Title: Kcnj11 (ATP-sensitive inward rectifier potassium channel 11), Rattus norvegicus

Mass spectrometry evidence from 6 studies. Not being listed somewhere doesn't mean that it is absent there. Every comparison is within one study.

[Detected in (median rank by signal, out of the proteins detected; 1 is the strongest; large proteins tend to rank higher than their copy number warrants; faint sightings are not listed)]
• INS-1E cells	#2200 of 10000 (1 study)
• heart	#2500 of 4600 (3 studies, 2300 to 4000)
• left ventricle	#3400 of 5400 (1 study)
• right ventricle	#3600 of 5300 (1 study)

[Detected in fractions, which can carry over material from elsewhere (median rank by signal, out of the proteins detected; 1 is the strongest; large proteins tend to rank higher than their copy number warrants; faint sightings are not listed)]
• INS-1E cells, membranes	#1000 of 9300 (1 study)
• INS-1E cells, nucleus	#1500 of 9300 (1 study)

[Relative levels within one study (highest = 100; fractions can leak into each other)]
• fractions of INS-1E cells: membranes 100, nucleus 82, whole 41, cytoplasm 2

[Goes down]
• thapsigargin 200 nM (16 h) vs untreated [rat INS-1E insulinoma cells]: 1.5× (n=2)
• thapsigargin 200 nM (24 h) vs untreated [rat INS-1E insulinoma cells]: 1.5× (n=2)

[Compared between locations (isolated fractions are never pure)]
• cytoplasm vs total lysate [Rattus norvegicus INS-1E cells]: 27× lower (n=3)
• membrane fraction vs total lysate [Rattus norvegicus INS-1E cells]: 2× higher (n=3)
• nucleus vs total lysate [Rattus norvegicus INS-1E cells]: 1.9× higher (n=3)
• left atrium vs left ventricle [heart tissue of rats]: 3.7× lower (n=3)